Leukocyte-specific transcript 1 protein (LST1), Homo sapiens [O00453]

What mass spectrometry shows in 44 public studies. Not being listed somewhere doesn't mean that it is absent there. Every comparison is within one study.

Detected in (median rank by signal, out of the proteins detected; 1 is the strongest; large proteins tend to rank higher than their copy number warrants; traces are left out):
• iPSC-derived microglia; rank 1000 of 6500 (3 studies, 500 to 2700)
• sputum; rank 890 of 2600 (1 study)
• intermediate monocytes; rank 1200 of 4100 (1 study)
• neutrophils; rank 1100 of 3200 (3 studies, 530 to 1400)
• blood neutrophils; rank 1200 of 3900 (8 studies, middle half 900 to 1400)
• platelets; rank 1700 of 3800 (2 studies, 1500 to 1800)
• microglia; rank 2300 of 7200 (1 study)
• HEL cells; rank 2200 of 5500 (1 study)
• MV4-11 cells; rank 2600 of 7000 (4 studies, 1900 to 2600)
• MUTZ-3 cells; rank 2100 of 4200 (1 study)
• low-density neutrophils; rank 1900 of 3100 (1 study)
• monocytes; rank 1800 of 3000 (1 study)
• mobilized peripheral blood CD34+ cells; rank 3100 of 8300 (1 study)
• iPSC-derived macrophages; rank 3300 of 9100 (1 study)
• leukemic stem/progenitor cells; rank 3100 of 7800 (1 study)
• monocyte-derived macrophages; rank 2900 of 5700 (4 studies, 1500 to 3800)
• THP-1 cells; rank 3300 of 6100 (2 studies, 2400 to 4200)
• SIG-M5 cells; rank 3400 of 5800 (1 study)
• bronchoalveolar lavage fluid; rank 3100 of 4600 (1 study)
• NT2-D1 cells; rank 3300 of 5000 (1 study)
• vertebra; rank 3700 of 5700 (1 study)
• THP-1 macrophages; rank 3700 of 5500 (2 studies, 3700 to 3800)
• MCF-7 cells; rank 4800 of 7400 (1 study)

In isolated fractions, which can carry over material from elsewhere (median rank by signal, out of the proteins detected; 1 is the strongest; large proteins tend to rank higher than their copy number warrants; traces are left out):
• ascites, extracellular vesicles; rank 740 of 2900 (1 study)

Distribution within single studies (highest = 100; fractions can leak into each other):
• TALL-104 cells 100, MOLT-14 cells 47, P12-ICHIKAWA cells 43, MHH-CALL-4 cells 34, down to Kasumi-9 cells 3

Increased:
• 7 days storage vs immediate processing, citrate tube, in large extracellular vesicles isolated from blood plasma of healthy adults: 7.8x (n=3)
• 14 days on 2D polystyrene vs day 0, in CD34-positive hematopoietic stem cells from mobilized peripheral blood of healthy donors, expanded in vitro: 1.9x (n=4)

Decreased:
• LPS (24 h) vs unstimulated, in human iPSC-derived macrophages (KOLF2 line) differentiated in culture: 2.2x (n=3)
• large cell neuroendocrine carcinoma vs adenocarcinoma, in early-stage non-small cell lung cancer tumours: 1.3x (n=10)
• PMA-differentiated M0 macrophages vs undifferentiated THP-1 monocytes, in PMA-differentiated human THP-1 macrophages vs human THP-1 cells: 2.1x (n=3)

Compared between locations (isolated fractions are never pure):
• low-density vs normal-density neutrophils, both from G-CSF-treated donors, in Homo sapiens: 2.8x lower (n=6)